## Escherichia coli recE Exodeoxyribonuclease 8 [P15032]

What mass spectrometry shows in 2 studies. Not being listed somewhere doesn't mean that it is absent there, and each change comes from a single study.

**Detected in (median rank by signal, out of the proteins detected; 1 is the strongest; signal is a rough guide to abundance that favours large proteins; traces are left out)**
cultured cells	#1700 of 2700 (2 studies, 1500 to 1800)

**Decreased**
tolC ybjP double deletion vs wild type, exponential phase, in Escherichia coli BW25113 cells grown in Mueller Hinton broth, exponential phase: 6x (n=3)
tolC ybjP double deletion vs wild type, stationary phase, in Escherichia coli BW25113 cells grown in Mueller Hinton broth, stationary phase: 10x (n=3)